# Xenopus laevis dnajc9.L (DnaJ heat shock protein family (Hsp40) member C9 L homeolog)

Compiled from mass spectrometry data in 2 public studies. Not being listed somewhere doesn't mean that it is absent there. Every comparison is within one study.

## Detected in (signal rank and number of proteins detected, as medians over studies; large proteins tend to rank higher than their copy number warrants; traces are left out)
- oocytes  #1200 of 5100 (1 study)

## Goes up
- dexamethasone (16 h) vs not induced [Xenopus laevis A6-MCI kidney epithelial cells (inducible Multicilin)]: 1.6-fold (n=3)
- dexamethasone (24 h) vs not induced [Xenopus laevis A6-MCI kidney epithelial cells (inducible Multicilin)]: 1.8-fold (n=3)
- dexamethasone (48 h) vs not induced [Xenopus laevis A6-MCI kidney epithelial cells (inducible Multicilin)]: 1.6-fold (n=3)